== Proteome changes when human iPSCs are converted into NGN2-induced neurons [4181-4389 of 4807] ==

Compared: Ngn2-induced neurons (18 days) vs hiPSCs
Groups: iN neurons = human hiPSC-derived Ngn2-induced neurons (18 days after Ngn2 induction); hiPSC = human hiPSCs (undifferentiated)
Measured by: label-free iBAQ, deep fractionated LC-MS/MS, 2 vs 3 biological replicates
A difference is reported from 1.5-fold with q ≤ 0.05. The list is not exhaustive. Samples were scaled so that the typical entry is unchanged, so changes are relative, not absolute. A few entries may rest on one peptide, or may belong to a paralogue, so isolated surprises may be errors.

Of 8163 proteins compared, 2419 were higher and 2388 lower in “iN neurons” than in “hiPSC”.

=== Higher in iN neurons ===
CUL3 Cullin-3 [Q13618] | 2.2-fold, q=0.001
RIPOR1 Rho family-interacting cell polarization regulator 1 [Q6ZS17] | 2.2-fold, q=0.04
CEP57 Centrosomal protein of 57 kDa [Q86XR8] | 2.2-fold, q=0.03
PTMS Parathymosin [P20962] | 2.2-fold, q=0.002
PLXNB1 Plexin-B1 [O43157] | 2.2-fold, q=0.03
MARK2 Serine/threonine-protein kinase MARK2 [Q7KZI7] | 2.2-fold, q=0.001
CD151 CD151 antigen [P48509] | 2.2-fold, q=0.04
NDUFB8 NADH dehydrogenase [ubiquinone] 1 beta subcomplex subunit 8, mitochondrial [O95169] | 2.2-fold, q=0.02
TADA2B Transcriptional adapter 2-beta [Q86TJ2] | 2.2-fold, q=0.03
NFKBIE NF-kappa-B inhibitor epsilon [O00221] | 2.2-fold, q=0.03
ING4 Inhibitor of growth protein 4 [Q9UNL4] | 2.2-fold, q=0.04
ALS2 Alsin [Q96Q42] | 2.1-fold, q=0.02
RNF139 E3 ubiquitin-protein ligase RNF139 [Q8WU17] | 2.1-fold, q=0.04
PDXK Pyridoxal kinase [O00764] | 2.1-fold, q=0.002
APLP2 Amyloid beta precursor like protein 2 [Q06481] | 2.1-fold, q=0.004
ABCD3 ATP-binding cassette sub-family D member 3 [P28288] | 2.1-fold, q=0.006
SRI Sorcin [P30626] | 2.1-fold, q=0.002
SMAP1 Stromal membrane-associated protein 1 [Q8IYB5] | 2.1-fold, q=0.007
SIGMAR1 Sigma non-opioid intracellular receptor 1 [Q99720] | 2.1-fold, q=0.03
SEC24A Protein transport protein Sec24A [O95486] | 2.1-fold, q=0.03
PPM1H Protein phosphatase 1H [Q9ULR3] | 2.1-fold, q=0.01
HS1BP3 HCLS1-binding protein 3 [Q53T59] | 2.1-fold, q=0.04
VTA1 Vacuolar protein sorting-associated protein VTA1 homolog [Q9NP79] | 2.1-fold, q=0.05
MTOR Serine/threonine-protein kinase mTOR [P42345] | 2.1-fold, q=0.002
SLC30A9 Proton-coupled zinc antiporter SLC30A9, mitochondrial [Q6PML9] | 2.1-fold, q=0.006
MRTFA Myocardin-related transcription factor A [Q969V6] | 2.1-fold, q=0.01
UBE3C Ubiquitin-protein ligase E3C [Q15386] | 2.1-fold, q=0.007
ARMC1 Armadillo repeat-containing protein 1 [Q9NVT9] | 2.1-fold, q=0.004
RAB18 Ras-related protein Rab-18 [Q9NP72] | 2.1-fold, q=0.002
RASA1 Ras GTPase-activating protein 1 [P20936] | 2.1-fold, q=0.005
PFKL ATP-dependent 6-phosphofructokinase, liver type [P17858] | 2.1-fold, q=0.004
PPP3CA Protein phosphatase 3 catalytic subunit alpha [Q08209] | 2.1-fold, q=0.001
VAC14 Protein VAC14 homolog [Q08AM6] | 2.1-fold, q=0.008
SH3PXD2B SH3 and PX domain-containing protein 2B [A1X283] | 2.1-fold, q=0.005
OGDH 2-oxoglutarate dehydrogenase complex component E1 [Q02218] | 2.1-fold, q=0.001
THOC2 THO complex subunit 2 [Q8NI27] | 2.1-fold, q=0.01
TAF2 Transcription initiation factor TFIID subunit 2 [Q6P1X5] | 2.1-fold, q=0.05
ATP13A3 Polyamine-transporting ATPase 13A3 [Q9H7F0] | 2.1-fold, q=0.05
NDRG2 Protein NDRG2 [Q9UN36] | 2.1-fold, q=0.01
STMN1 Stathmin [P16949] | 2.1-fold, q=0.0005
SEC22B Vesicle-trafficking protein SEC22b [O75396] | 2.1-fold, q=0.02
STAM Signal transducing adapter molecule 1 [Q92783] | 2.1-fold, q=0.003
BLMH Bleomycin hydrolase [Q13867] | 2.1-fold, q=0.001
C2CD5 C2 domain-containing protein 5 [Q86YS7] | 2.1-fold, q=0.01
ARF6 ADP-ribosylation factor 6 [P62330] | 2.1-fold, q=0.01
BPNT2 Golgi-resident adenosine 3',5'-bisphosphate 3'-phosphatase [Q9NX62] | 2.1-fold, q=0.02
RHOT1 Mitochondrial Rho GTPase 1 [Q8IXI2] | 2.1-fold, q=0.04
NARS2 Asparaginyl-tRNA synthetase [Q96I59] | 2.1-fold, q=0.03
SH3BGRL Adapter SH3BGRL [O75368] | 2.1-fold, q=0.001
C2orf69 Mitochondrial protein C2orf69 [Q8N8R5] | 2.1-fold, q=0.04
EXTL3 Exostosin-like 3 [O43909] | 2.1-fold, q=0.01
ECI1 Enoyl-CoA delta isomerase 1, mitochondrial [P42126] | 2.1-fold, q=0.005
CAPN2 Calpain-2 catalytic subunit [P17655] | 2.1-fold, q=0.003
NDUFA11 NADH dehydrogenase [ubiquinone] 1 alpha subcomplex subunit 11 [Q86Y39] | 2.1-fold, q=0.03
PPP1CB Serine/threonine-protein phosphatase PP1-beta catalytic subunit [P62140] | 2.1-fold, q=0.008
LZTS1 Leucine zipper putative tumor suppressor 1 [Q9Y250] | 2.1-fold, q=0.01
PRKAA1 5'-AMP-activated protein kinase catalytic subunit alpha-1 [Q13131] | 2.1-fold, q=0.004
ADGRL1 Adhesion G protein-coupled receptor L1 [O94910] | 2-fold, q=0.04
PALLD Palladin [Q8WX93] | 2-fold, q=0.002
BCR Breakpoint cluster region protein [P11274] | 2-fold, q=0.004
NHLRC2 NHL repeat-containing protein 2 [Q8NBF2] | 2-fold, q=0.02
CENPB Major centromere autoantigen B [P07199] | 2-fold, q=0.02
TMEM106B Transmembrane protein 106B [Q9NUM4] | 2-fold, q=0.009
SLC25A3 Solute carrier family 25 member 3 [Q00325] | 2-fold, q=0.003
UBA1 Ubiquitin-like modifier-activating enzyme 1 [P22314] | 2-fold, q=0.0006
NCOR1 Nuclear receptor corepressor 1 [O75376] | 2-fold, q=0.03
C2CD2 C2 domain-containing protein 2 [Q9Y426] | 2-fold, q=0.05
IFT56 Intraflagellar transport protein 56 [A0AVF1] | 2-fold, q=0.02
MAPK3 Mitogen-activated protein kinase 3 [P27361] | 2-fold, q=0.002
PLD3 5'-3' exonuclease PLD3 [Q8IV08] | 2-fold, q=0.02
PRDX2 Peroxiredoxin-2 [P32119] | 2-fold, q=0.002
NUDT21 Cleavage and polyadenylation specificity factor subunit 5 [O43809] | 2-fold, q=0.001
AP2M1 AP-2 complex subunit mu [Q96CW1] | 2-fold, q=0.007
PPM1A Protein phosphatase 1A [P35813] | 2-fold, q=0.002
PLEKHB2 Pleckstrin homology domain-containing family B member 2 [Q96CS7] | 2-fold, q=0.04
RPTOR Regulatory-associated protein of mTOR [Q8N122] | 2-fold, q=0.009
IFT140 Intraflagellar transport protein 140 homolog [Q96RY7] | 2-fold, q=0.04
ATP6AP2 Renin receptor [O75787] | 2-fold, q=0.01
MAPK7 Mitogen-activated protein kinase 7 [Q13164] | 2-fold, q=0.04
DGLUCY D-glutamate cyclase, mitochondrial [Q7Z3D6] | 2-fold, q=0.008
JAG1 Protein jagged-1 [P78504] | 2-fold, q=0.04
RDH14 Retinol dehydrogenase 14 [Q9HBH5] | 2-fold, q=0.02
TMEM59L Transmembrane protein 59-like [Q9UK28] | 2-fold, q=0.05
ENTPD5 Nucleoside diphosphate phosphatase ENTPD5 [O75356] | 2-fold, q=0.05
CSNK2A1 Casein kinase II subunit alpha [P68400] | 2-fold, q=0.001
CSK Tyrosine-protein kinase CSK [P41240] | 2-fold, q=0.002
VWA5A von Willebrand factor A domain-containing protein 5A [O00534] | 2-fold, q=0.03
OSGEPL1 tRNA N6-adenosine threonylcarbamoyltransferase, mitochondrial [Q9H4B0] | 2-fold, q=0.03
IGF1R Insulin-like growth factor 1 receptor [P08069] | 2-fold, q=0.02
ARPC4 Actin-related protein 2/3 complex subunit 4 [P59998] | 2-fold, q=0.04
EXTL2 Exostosin-like 2 [Q9UBQ6] | 2-fold, q=0.03
ARF3 ADP-ribosylation factor 3 [P61204] | 2-fold, q=0.004
BTBD2 BTB/POZ domain-containing protein 2 [Q9BX70] | 2-fold, q=0.03
RING1 E3 ubiquitin-protein ligase RING1 [Q06587] | 2-fold, q=0.02
PTPA Serine/threonine-protein phosphatase 2A activator [Q15257] | 2-fold, q=0.008
RTN4IP1 NAD(P)H oxidoreductase RTN4IP1, mitochondrial [Q8WWV3] | 2-fold, q=0.02
UQCRB Cytochrome b-c1 complex subunit 7 [P14927] | 2-fold, q=0.003
WDR11 WD repeat-containing protein 11 [Q9BZH6] | 2-fold, q=0.02
CRBN Protein cereblon [Q96SW2] | 2-fold, q=0.05
MTIF3 Translation initiation factor IF-3, mitochondrial [Q9H2K0] | 2-fold, q=0.03
CWC22 Pre-mRNA-splicing factor CWC22 homolog [Q9HCG8] | 2-fold, q=0.03
CYC1 Cytochrome c1, heme protein, mitochondrial [P08574] | 2-fold, q=0.02
CSNK1D Casein kinase I isoform delta [P48730] | 2-fold, q=0.007
ACADSB Short/branched chain specific acyl-CoA dehydrogenase, mitochondrial [P45954] | 2-fold, q=0.01
ZFYVE16 Zinc finger FYVE domain-containing protein 16 [Q7Z3T8] | 1.9-fold, q=0.04

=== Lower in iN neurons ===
CDC23 Cell division cycle protein 23 homolog [Q9UJX2] | 1.9-fold, q=0.007
GMDS GDP-mannose 4,6 dehydratase [O60547] | 1.9-fold, q=0.004
PRKCSH Glucosidase 2 subunit beta [P14314] | 1.9-fold, q=0.002
SLC38A7 Sodium-coupled neutral amino acid transporter 7 [Q9NVC3] | 1.9-fold, q=0.03
ERG28 Ergosterol biosynthetic protein 28 homolog [Q9UKR5] | 1.9-fold, q=0.02
GCN1 Stalled ribosome sensor GCN1 [Q92616] | 1.9-fold, q=0.002
SLC52A2 Solute carrier family 52, riboflavin transporter, member 2 [Q9HAB3] | 1.9-fold, q=0.04
XPO1 Exportin-1 [O14980] | 1.9-fold, q=0.008
UBAP2L Ubiquitin-associated protein 2-like [Q14157] | 1.9-fold, q=0.001
SSR1 Translocon-associated protein subunit alpha [P43307] | 1.9-fold, q=0.009
MRPS27 Small ribosomal subunit protein mS27 [Q92552] | 1.9-fold, q=0.02
LSM14A Protein LSM14 homolog A [Q8ND56] | 1.9-fold, q=0.02
ADGRL2 Adhesion G protein-coupled receptor L2 [O95490] | 1.9-fold, q=0.02
PTPN12 Tyrosine-protein phosphatase non-receptor type 12 [Q05209] | 1.9-fold, q=0.01
RPL7 Large ribosomal subunit protein uL30 [P18124] | 1.9-fold, q=0.01
LIMK2 LIM domain kinase 2 [P53671] | 1.9-fold, q=0.03
MTARC2 Mitochondrial amidoxime reducing component 2 [Q969Z3] | 1.9-fold, q=0.02
PEX19 Peroxisomal biogenesis factor 19 [P40855] | 1.9-fold, q=0.02
RTF1 RNA polymerase-associated protein RTF1 homolog [Q92541] | 1.9-fold, q=0.02
RPS3A Small ribosomal subunit protein eS1 [P61247] | 1.9-fold, q=0.008
AAAS Aladin [Q9NRG9] | 1.9-fold, q=0.02
BOD1L1 Biorientation of chromosomes in cell division protein 1-like 1 [Q8NFC6] | 1.9-fold, q=0.008
AKR1B1 Aldo-keto reductase family 1 member B1 [P15121] | 1.9-fold, q=0.002
QRSL1 Glutamyl-tRNA(Gln) amidotransferase subunit A, mitochondrial [Q9H0R6] | 1.9-fold, q=0.04
RPL18A Large ribosomal subunit protein eL20 [Q02543] | 1.9-fold, q=0.01
SEMA4B Semaphorin-4B [Q9NPR2] | 1.9-fold, q=0.04
BRIX1 Ribosome biogenesis protein BRX1 homolog [Q8TDN6] | 1.8-fold, q=0.04
CLIC1 Chloride intracellular channel protein 1 [O00299] | 1.8-fold, q=0.003
TBC1D4 TBC1 domain family member 4 [O60343] | 1.8-fold, q=0.02
TRIM33 E3 ubiquitin-protein ligase TRIM33 [Q9UPN9] | 1.8-fold, q=0.004
RPAP1 RNA polymerase II-associated protein 1 [Q9BWH6] | 1.8-fold, q=0.03
MRPL14 Large ribosomal subunit protein uL14m [Q6P1L8] | 1.8-fold, q=0.02
GLDC Glycine dehydrogenase (decarboxylating), mitochondrial [P23378] | 1.8-fold, q=0.003
CZIB CXXC motif containing zinc binding protein [Q9NWV4] | 1.8-fold, q=0.02
ACTN2 Alpha-actinin-2 [P35609] | 1.8-fold, q=0.006
JUP Junction plakoglobin [P14923] | 1.8-fold, q=0.02
LEMD3 Inner nuclear membrane protein Man1 [Q9Y2U8] | 1.8-fold, q=0.01
TMEM123 Porimin [Q8N131] | 1.8-fold, q=0.05
PARD3 Partitioning defective 3 homolog [Q8TEW0] | 1.8-fold, q=0.02
PXDN Peroxidasin homolog [Q92626] | 1.8-fold, q=0.01
DNAJB1 DnaJ homolog subfamily B member 1 [P25685] | 1.8-fold, q=0.006
SF3B6 Splicing factor 3B subunit 6 [Q9Y3B4] | 1.8-fold, q=0.05
MRPS22 Small ribosomal subunit protein mS22 [P82650] | 1.8-fold, q=0.007
OTUD4 OTU domain-containing protein 4 [Q01804] | 1.8-fold, q=0.02
GTF3C1 General transcription factor 3C polypeptide 1 [Q12789] | 1.8-fold, q=0.003
RNF220 E3 ubiquitin-protein ligase RNF220 [Q5VTB9] | 1.8-fold, q=0.03
SH3GL1 Endophilin-A2 [Q99961] | 1.8-fold, q=0.002
DDX41 Probable ATP-dependent RNA helicase DDX41 [Q9UJV9] | 1.8-fold, q=0.02
COPZ1 Coatomer subunit zeta-1 [P61923] | 1.8-fold, q=0.009
TAF15 TATA-binding protein-associated factor 2N [Q92804] | 1.8-fold, q=0.05
ARL14EP ARL14 effector protein [Q8N8R7] | 1.8-fold, q=0.02
STX6 Syntaxin-6 [O43752] | 1.8-fold, q=0.02
AGPS Alkyldihydroxyacetonephosphate synthase, peroxisomal [O00116] | 1.8-fold, q=0.01
TAF9B Transcription initiation factor TFIID subunit 9B [Q9HBM6] | 1.8-fold, q=0.02
HNRNPK Heterogeneous nuclear ribonucleoprotein K [P61978] | 1.8-fold, q=0.003
MTMR12 Myotubularin-related protein 12 [Q9C0I1] | 1.8-fold, q=0.04
SEC11A Signal peptidase complex catalytic subunit SEC11A [P67812] | 1.8-fold, q=0.05
PPP6R3 Serine/threonine-protein phosphatase 6 regulatory subunit 3 [Q5H9R7] | 1.8-fold, q=0.005
RANBP10 Ran-binding protein 10 [Q6VN20] | 1.8-fold, q=0.03
PPIE Peptidyl-prolyl cis-trans isomerase E [Q9UNP9] | 1.8-fold, q=0.04
UMPS Uridine 5'-monophosphate synthase [P11172] | 1.8-fold, q=0.002
ZBED1 E3 SUMO-protein ligase ZBED1 [O96006] | 1.8-fold, q=0.04
WDR33 pre-mRNA 3' end processing protein WDR33 [Q9C0J8] | 1.8-fold, q=0.02
GSTCD Glutathione S-transferase C-terminal domain-containing protein [Q8NEC7] | 1.8-fold, q=0.05
ECE1 Endothelin-converting enzyme 1 [P42892] | 1.8-fold, q=0.04
UBXN7 UBX domain-containing protein 7 [O94888] | 1.8-fold, q=0.005
HDAC3 Histone deacetylase 3 [O15379] | 1.8-fold, q=0.05
RPS4X Small ribosomal subunit protein eS4, X isoform [P62701] | 1.8-fold, q=0.005
VCP Transitional endoplasmic reticulum ATPase [P55072] | 1.8-fold, q=0.005
METAP2 Methionine aminopeptidase 2 [P50579] | 1.8-fold, q=0.009
PPIB Peptidyl-prolyl cis-trans isomerase B [P23284] | 1.8-fold, q=0.008
CSRP1 Cysteine and glycine-rich protein 1 [P21291] | 1.8-fold, q=0.005
IQGAP2 Ras GTPase-activating-like protein IQGAP2 [Q13576] | 1.8-fold, q=0.004
CPOX Oxygen-dependent coproporphyrinogen-III oxidase, mitochondrial [P36551] | 1.8-fold, q=0.008
NOL7 U3 small nucleolar RNA-associated protein NOL7 [Q9UMY1] | 1.8-fold, q=0.03
HSP90B1 Endoplasmin [P14625] | 1.8-fold, q=0.003
TRAM1 Translocating chain-associated membrane protein 1 [Q15629] | 1.8-fold, q=0.05
PSMA4 Proteasome subunit alpha type-4 [P25789] | 1.8-fold, q=0.01
UBE2V2 Ubiquitin-conjugating enzyme E2 variant 2 [Q15819] | 1.8-fold, q=0.02
TP53RK EKC/KEOPS complex subunit TP53RK [Q96S44] | 1.8-fold, q=0.03
UBE2D2 Ubiquitin-conjugating enzyme E2 D2 [P62837] | 1.8-fold, q=0.006
SUB1 Activated RNA polymerase II transcriptional coactivator p15 [P53999] | 1.8-fold, q=0.03
NRBF2 Nuclear receptor-binding factor 2 [Q96F24] | 1.8-fold, q=0.04
HNRNPH1 Heterogeneous nuclear ribonucleoprotein H [P31943] | 1.8-fold, q=0.05
COPE Coatomer subunit epsilon [O14579] | 1.8-fold, q=0.002
PDRG1 p53 and DNA damage-regulated protein 1 [Q9NUG6] | 1.8-fold, q=0.05
ASPSCR1 Tether containing UBX domain for GLUT4 [Q9BZE9] | 1.8-fold, q=0.04
ZMYND8 MYND-type zinc finger-containing chromatin reader ZMYND8 [Q9ULU4] | 1.8-fold, q=0.04
NUP133 Nuclear pore complex protein Nup133 [Q8WUM0] | 1.8-fold, q=0.04
TRMT6 tRNA (adenine(58)-N(1))-methyltransferase non-catalytic subunit TRM6 [Q9UJA5] | 1.8-fold, q=0.05
TALDO1 Transaldolase [P37837] | 1.8-fold, q=0.008
TBC1D15 TBC1 domain family member 15 [Q8TC07] | 1.8-fold, q=0.01
RPL37A Large ribosomal subunit protein eL43 [P61513] | 1.8-fold, q=0.007
PDAP1 28 kDa heat- and acid-stable phosphoprotein [Q13442] | 1.8-fold, q=0.002
CFL1 Cofilin-1 [P23528] | 1.8-fold, q=0.001
ECPAS Proteasome adapter and scaffold protein ECM29 [Q5VYK3] | 1.8-fold, q=0.006
ASCC3 Activating signal cointegrator 1 complex subunit 3 [Q8N3C0] | 1.8-fold, q=0.003
DHX35 Probable ATP-dependent RNA helicase DHX35 [Q9H5Z1] | 1.8-fold, q=0.03
PPWD1 Peptidylprolyl isomerase domain and WD repeat-containing protein 1 [Q96BP3] | 1.8-fold, q=0.04
SUPT16H FACT complex subunit SPT16 [Q9Y5B9] | 1.8-fold, q=0.003
DDX27 Probable ATP-dependent RNA helicase DDX27 [Q96GQ7] | 1.8-fold, q=0.02
RPF1 Ribosome production factor 1 [Q9H9Y2] | 1.8-fold, q=0.03
ACTN4 Alpha-actinin-4 [O43707] | 1.8-fold, q=0.008
TFRC Transferrin receptor protein 1 [P02786] | 1.8-fold, q=0.01